Plasma metabolites in patients with stable angina who later had recurrent angina after coronary stenting, compared with those who stayed angina-free

Patients hospitalised with stable angina from coronary artery disease received a drug-eluting stent by percutaneous coronary intervention (PCI) and gave a fasting blood sample 48 hours later, while their symptoms were in remission. All were on aspirin and clopidogrel plus standard medical therapy. They were then followed for nine months and grouped by whether angina came back. Plasma was profiled with a targeted LC-MS/MS panel covering amino acids, organic acids, nucleotides, acylcarnitines and many lipid classes.

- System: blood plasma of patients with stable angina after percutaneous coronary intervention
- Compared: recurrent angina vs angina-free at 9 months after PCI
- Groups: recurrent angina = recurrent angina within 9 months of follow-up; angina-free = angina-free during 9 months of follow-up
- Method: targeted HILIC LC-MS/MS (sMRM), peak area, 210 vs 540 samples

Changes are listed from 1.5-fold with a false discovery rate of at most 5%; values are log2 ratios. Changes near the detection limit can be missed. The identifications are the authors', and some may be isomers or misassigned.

Of 399 compounds tested, 8 were higher and 7 lower in “recurrent angina” than in “angina-free”.

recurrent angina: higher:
Name	Log2 fold change	Consistent replicates
CAR 16:0	+2.5	196/210
12-HETE	+1.2	195/210
Nicotinamide	+1.0	202/210
Cer 18:1;O2/18:2;O	+0.8	207/210
Cer 18:1;O2/16:0	+0.7	209/210
Glutamic acid	+0.7	198/210
CAR 14:0	+0.7	205/210
Cytidine	+0.6	165/210

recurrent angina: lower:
Compound	Log2 fold change	Consistent replicates
Isovalerylglycine	-1.1	206/210
Azelaic acid	-0.9	209/210
PI 36:2	-0.9	209/210
Retinol	-0.8	197/210
Adipic acid	-0.7	210/210
Quinolinic acid	-0.7	207/210
4-Hydroxyphenylpyruvic acid	-0.6	210/210

Long-chain acylcarnitines (palmitoylcarnitine, CAR 16:0, and myristoylcarnitine, CAR 14:0) and some ceramides are higher in patients whose angina later returned, which points to fatty acid oxidation and sphingolipid metabolism. The 12-lipoxygenase product 12-HETE is also higher, while retinol and a phosphatidylinositol species are lower. The comparison is observational.